# P80349 – Fuctinin-3, Rattus norvegicus

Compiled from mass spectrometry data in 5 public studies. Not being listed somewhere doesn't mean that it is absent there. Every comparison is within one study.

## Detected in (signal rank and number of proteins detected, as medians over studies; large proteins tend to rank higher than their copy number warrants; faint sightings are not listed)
PC12 cells; #510 of 1900 (1 study)
cultured neuronal cells; #2300 of 6300 (1 study)
cerebral cortex; #2600 of 3900 (1 study)
medial amygdala; #2800 of 4500 (1 study)
neurointermediate lobe of pituitary; #4800 of 7000 (1 study)